== Pseudomonas aeruginosa PA4290 Probable chemotaxis transducer ==

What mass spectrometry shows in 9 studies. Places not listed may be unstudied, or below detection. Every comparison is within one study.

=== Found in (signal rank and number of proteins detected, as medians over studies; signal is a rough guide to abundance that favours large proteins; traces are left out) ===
  cultured cells	#1400 of 3100 (8 studies, middle half 1100 to 1800)
  cultured cells (Pseudomonas aeruginosa with Pseudomonas phage WCHPA-P1)	#1800 of 3400 (1 study)
  cultured cells (Pseudomonas aeruginosa with Pseudomonas phage phiKZ)	#1800 of 3300 (1 study)

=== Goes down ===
  hydrogen peroxide (2 h) vs untreated 2 h control, in Pseudomonas aeruginosa clinical isolate LESB58 grown in cation-adjusted Mueller-Hinton broth: 2.7x (n=4)